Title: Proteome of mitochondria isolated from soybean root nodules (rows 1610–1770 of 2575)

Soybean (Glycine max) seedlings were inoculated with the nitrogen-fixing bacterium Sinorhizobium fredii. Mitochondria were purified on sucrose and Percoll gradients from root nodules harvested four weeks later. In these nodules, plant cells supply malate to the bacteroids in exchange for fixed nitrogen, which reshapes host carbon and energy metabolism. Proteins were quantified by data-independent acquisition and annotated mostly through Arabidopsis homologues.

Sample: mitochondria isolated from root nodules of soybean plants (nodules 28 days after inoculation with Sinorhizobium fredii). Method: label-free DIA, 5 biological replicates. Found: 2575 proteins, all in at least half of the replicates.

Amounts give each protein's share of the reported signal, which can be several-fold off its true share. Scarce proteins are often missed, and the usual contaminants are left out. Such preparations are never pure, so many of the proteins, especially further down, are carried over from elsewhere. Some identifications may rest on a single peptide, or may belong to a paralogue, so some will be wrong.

SNF1-related protein kinase catalytic subunit alpha KIN10 (KIN10): 20 ppm; Pollen receptor-like kinase 3 (PRK3): 20 ppm; Serine/threonine-protein kinase SAPK3 (SAPK3) from Oryza sativa: 20 ppm, detected in 4 of 5; Proteasome subunit alpha type-6 (PAA1) from Glycine max: 20 ppm; Protein translocase subunit SecA, chloroplastic (SecA) from Pisum sativum: 20 ppm; Elongation factor Tu, chloroplastic (TUFB1) from Glycine max: 20 ppm; DUF21 domain-containing protein At4g14240 (CBSDUF1): 20 ppm; Multiprotein-bridging factor 1a (MBF1A): 20 ppm; Vacuolar protein sorting-associated protein 35B (VPS35B): 20 ppm, detected in 4 of 5; TPR repeat-containing thioredoxin TDX (TDX): 20 ppm, detected in 4 of 5; Photosystem II stability/assembly factor HCF136, chloroplastic (HCF136): 20 ppm; Glucan endo-1,3-beta-glucosidase 5 (At4g31140): 20 ppm; COP9 signalosome complex subunit 1 (CSN1): 20 ppm; tRNAse Z TRZ4, mitochondrial (TRZ4): 20 ppm, detected in 4 of 5; Probable LRR receptor-like serine/threonine-protein kinase At5g63710 (At5g63710): 20 ppm; WAT1-related protein At1g44800 (At1g44800): 20 ppm; Uncharacterized protein At5g01610 (At5g01610): 20 ppm, detected in 4 of 5; Phosphatidate cytidylyltransferase 4, chloroplastic (CDS4): 20 ppm; Signal recognition particle subunit SRP54, chloroplastic (FFC): 20 ppm; Embryonic abundant protein USP92 (P21747) from Vicia faba: 20 ppm; Soluble starch synthase 3, chloroplastic/amyloplastic (SS3) from Solanum tuberosum: 20 ppm; Nudix hydrolase 17, mitochondrial (NUDT17): 20 ppm; Elongation factor 1-alpha C (TEF-C) from Porphyra purpurea: 20 ppm; Glutamate--tRNA ligase, cytoplasmic (At5g26710): 20 ppm; Heavy metal-associated isoprenylated plant protein 39 (HIPP39): 20 ppm, detected in 4 of 5; ARM REPEAT PROTEIN INTERACTING WITH ABF2 (ARIA): 20 ppm; Protein AUXIN RESPONSE 4 (AXR4): 19 ppm; Protein root UVB sensitive 1, chloroplastic (RUS1): 19 ppm; Protein MITOFERRINLIKE 1, chloroplastic (MFL1): 19 ppm; tRNA (guanine(37)-N(1))-methyltransferase 1 (VIT_19s0014g03930) from Vitis vinifera: 19 ppm.
Pentatricopeptide repeat-containing protein At2g17670 (At2g17670): 19 ppm, detected in 4 of 5; Protein DETOXIFICATION 34 (DTX34): 19 ppm; OVARIAN TUMOR DOMAIN-containing deubiquitinating enzyme 4 (OTU4): 19 ppm; 8-amino-7-oxononanoate synthase (BIOF): 19 ppm; Protein STICHEL-like 3 (At4g18820): 19 ppm, detected in 4 of 5; L-ascorbate oxidase (AAO) from Nicotiana tabacum: 19 ppm; Uncharacterized methyltransferase At1g78140, chloroplastic (At1g78140): 19 ppm, detected in 4 of 5; Patellin-2 (PATL2): 19 ppm; Probable tRNA modification GTPase MnmE (mnmE) from Cyanidium caldarium: 19 ppm, detected in 4 of 5; Protease Do-like 1, chloroplastic (DEGP1): 19 ppm; Cysteine-rich receptor-like protein kinase 29 (CRK29): 19 ppm; Osmotin-like protein (Q41350) from Solanum lycopersicum: 19 ppm; HVA22-like protein k (HVA22K): 19 ppm; Isoliquiritigenin 2'-O-methyltransferase (P93324) from Medicago sativa: 19 ppm, detected in 4 of 5; AP-2 complex subunit mu (AP2M): 19 ppm; SEC12-like protein 2 (STL2P): 19 ppm; Probable UDP-3-O-acylglucosamine N-acyltransferase 2, mitochondrial (LPXD2): 19 ppm; Alkaline ceramidase (ACER): 19 ppm; Staphylococcal-like nuclease CAN2 (CAN2): 19 ppm, detected in 4 of 5; Callose synthase 3 (CALS3): 19 ppm; Receptor-like serine/threonine-protein kinase SD1-8 (SD18): 19 ppm; Mitogen-activated protein kinase kinase 4 (MKK4): 19 ppm; Serine/threonine-protein kinase BSK1 (BSK1): 19 ppm; Serine/threonine-protein phosphatase BSL1 (BSL1): 19 ppm, detected in 4 of 5; Transcription factor Pur-alpha 1 (PURA1): 19 ppm; Cytochrome P450 81E8 (CYP81E8) from Medicago truncatula: 19 ppm; Mannosyl-oligosaccharide glucosidase GCS1 (GCS1): 19 ppm; Callose synthase 12 (CALS12): 19 ppm; Oligopeptide transporter 3 (OPT3): 19 ppm; Rhodanese-like domain-containing protein 17 (STR17): 19 ppm.
Two-on-two hemoglobin-3 (GLB3): 19 ppm; Probable LRR receptor-like serine/threonine-protein kinase At1g56140 (At1g56140): 19 ppm; Probable acyl-activating enzyme 16, chloroplastic (AAE16): 18 ppm; Serine/threonine-protein kinase PBL34 (PBL34): 18 ppm; Protein RER1B (RER1B): 18 ppm; Plastid-lipid-associated protein 6, chloroplastic (PAP6): 18 ppm; Putative pentatricopeptide repeat-containing protein At3g16890, mitochondrial (PPR40): 18 ppm; Aspartyl protease family protein At5g10770 (At5g10770): 18 ppm; Spermidine synthase 1 (SPDSYN1) from Pisum sativum: 18 ppm; Large ribosomal subunit protein eL33y (RPL35AC): 18 ppm, detected in 3 of 5; Cold-responsive protein kinase 1 (CRPK1): 18 ppm, detected in 4 of 5; Probable GTP-binding protein OBGM, mitochondrial (ATOBGM): 18 ppm; MLP-like protein 43 (MLP43): 18 ppm; Probable inactive receptor kinase At2g26730 (At2g26730): 18 ppm; Alpha-1,2-mannosyltransferase ALG9 (ALG9): 18 ppm; Serine/threonine-protein kinase GRIK2 (GRIK2): 18 ppm; Eukaryotic translation initiation factor 3 subunit D (TIF3D1): 18 ppm; Pto-interacting protein 1 (PTI1) from Solanum lycopersicum: 18 ppm; Protein BOBBER 1 (BOB1): 18 ppm; Cell division cycle 5-like protein (CDC5): 18 ppm, detected in 4 of 5; LysM domain-containing GPI-anchored protein 1 (LYM1): 18 ppm, detected in 4 of 5; Pre-mRNA-processing protein 40A (PRP40A): 18 ppm; H/ACA ribonucleoprotein complex subunit 4 (CBF5): 18 ppm; Glutamate receptor 3.6 (GLR3.6): 18 ppm; Chlorophyll a-b binding protein 3, chloroplastic (CAB3) from Glycine max: 18 ppm; Valine--tRNA ligase, mitochondrial 1 (TWN2): 18 ppm; DEAD-box ATP-dependent RNA helicase 31 (RH31): 18 ppm, detected in 3 of 5; Receptor-like protein kinase FERONIA (FER): 18 ppm; Probable ureide permease A3 (A3) from Vigna unguiculata: 18 ppm, detected in 4 of 5; Serine/arginine-rich-splicing factor SR34 (SR34): 18 ppm.
Pentatricopeptide repeat-containing protein At1g76280 (At1g76280): 18 ppm; Proteasome subunit beta type-6 (PBA1): 18 ppm; Exocyst complex component SEC6 (SEC6): 18 ppm; E3 ubiquitin-protein ligase UPL1 (UPL1): 18 ppm; Large ribosomal subunit protein P2z (RPP2A): 18 ppm; Iron-sulfur assembly protein IscA-like 1, mitochondrial (At2g16710): 18 ppm; Probable methyltransferase PMT2 (At1g26850): 18 ppm; Pentatricopeptide repeat-containing protein At3g16610 (PCMP-E91): 18 ppm; Uncharacterized protein At4g08330, chloroplastic (At4g08330): 18 ppm, detected in 3 of 5; Protein TIC 214 (TIC214) from Glycine max: 18 ppm; Inositol-3-phosphate synthase (Q9LW96) from Nicotiana tabacum: 18 ppm; CDPK-related kinase 4 (CRK4): 18 ppm; Coatomer subunit gamma (At4g34450): 17 ppm; Protein IQ-DOMAIN 32 (IQD32): 17 ppm; Cytochrome b (MT-CYB) from Vicia faba: 17 ppm; ATP-dependent Clp protease proteolytic subunit-related protein 2, chloroplastic (CLPR2): 17 ppm; Potassium transporter 7 (POT7): 17 ppm; Fatty-acid-binding protein 1 (FAP1): 17 ppm, detected in 4 of 5; E3 UFM1-protein ligase 1 homolog (At3g46220): 17 ppm; Glutaredoxin-C5, chloroplastic (GRXC5): 17 ppm, detected in 4 of 5; DNA damage-repair/toleration protein DRT100 (DRT100): 17 ppm, detected in 3 of 5; Nodulin-20a (NOD20A) from Glycine max: 17 ppm; Acyl-CoA-binding protein (Q39779) from Gossypium hirsutum: 17 ppm; Desiccation protectant protein Lea14 homolog (P46519) from Glycine max: 17 ppm; Histidine biosynthesis bifunctional protein hisIE, chloroplastic (HISN2): 17 ppm; Probable pectin methylesterase CGR2 (CGR2): 17 ppm; Cyclic pyranopterin monophosphate synthase, mitochondrial (CNX3): 17 ppm, detected in 3 of 5; Mannose-1-phosphate guanylyltransferase 1 (CYT1): 17 ppm; Sugar transporter ERD6-like 6 (At1g75220): 17 ppm; Pathogenesis-related homeodomain protein (PRH): 17 ppm.
Thaumatin-like protein (At1g18250): 17 ppm; E3 ubiquitin-protein ligase listerin (At5g58410): 17 ppm, detected in 4 of 5; Alkaline/neutral invertase A, mitochondrial (INVA): 17 ppm, detected in 4 of 5; Short integuments 2, mitochondrial (SIN2): 17 ppm; FIP1[V]-like protein (FIPS5): 17 ppm; Ras-related protein RABA1b (RABA1B): 17 ppm; Probable enoyl-CoA hydratase 1, peroxisomal (ECHIA): 17 ppm; Protein TOM THREE HOMOLOG 1 (THH1): 17 ppm, detected in 4 of 5; Probable protein phosphatase 2C 55 (At4g16580): 17 ppm, detected in 4 of 5; Glycine-rich cell wall structural protein 2 (GRP0.9) from Oryza sativa: 17 ppm, detected in 3 of 5; Cytochrome P450 94A1 (CYP94A1) from Vicia sativa: 17 ppm; LysM domain receptor-like kinase 3 (LYK3) from Medicago truncatula: 17 ppm; Nucleolin 2 (NUCL2): 17 ppm; Serine/arginine-rich splicing factor RSZ22 (RSZ22): 17 ppm; Protein STRUBBELIG-RECEPTOR FAMILY 6 (SRF6): 17 ppm; Probable prolyl 4-hydroxylase 7 (P4H7): 17 ppm, detected in 4 of 5; Histidinol dehydrogenase, chloroplastic (HISN8): 17 ppm, detected in 3 of 5; Dihydroorotase, mitochondrial (PYR4): 17 ppm; Glutamine synthetase cytosolic isozyme 2 (O82560) from Glycine max: 17 ppm; Probably inactive leucine-rich repeat receptor-like protein kinase At5g48380 (At5g48380): 17 ppm; Structural maintenance of chromosomes protein 3 (SMC3): 17 ppm, detected in 4 of 5; NADP-dependent malic enzyme (P51615) from Vitis vinifera: 17 ppm; GDT1-like protein 5 (At1g68650): 17 ppm; Xyloglucan endotransglucosylase/hydrolase 1 (XTH1) from Glycine max: 17 ppm; Eukaryotic translation initiation factor 3 subunit E (TIF3E1): 17 ppm; Glutathione S-transferase L3 (GSTL3): 17 ppm; Branched-chain amino acid aminotransferase 2, chloroplastic (BCAT2) from Humulus lupulus: 17 ppm; Peroxisome biogenesis protein 5 (PEX5): 16 ppm; Pentatricopeptide repeat-containing protein At1g63130, mitochondrial (At1g63130): 16 ppm, detected in 4 of 5; DNA polymerase I A, chloroplastic/mitochondrial (POLIA): 16 ppm.
Tetratricopeptide repeat domain-containing protein PYG7, chloroplastic (PYG7): 16 ppm, detected in 4 of 5; Cytochrome P450 71D9 (CYP71D9) from Glycine max: 16 ppm, detected in 4 of 5; Serine carboxypeptidase-like 49 (SCPL49): 16 ppm; Derlin-1 (DER1): 16 ppm, detected in 4 of 5; Alpha-mannosidase 2 (GMII): 16 ppm, detected in 4 of 5; Serine carboxypeptidase 24 (SCPL24): 16 ppm; 26S proteasome regulatory subunit 10B homolog A (RPT4A): 16 ppm; Cysteine desulfurase 1, chloroplastic (NFS2): 16 ppm; Selenium-binding protein 1 (SBP1): 16 ppm; 26S proteasome non-ATPase regulatory subunit 6 homolog (RPN7): 16 ppm; Protein NETWORKED 1A (NET1A): 16 ppm.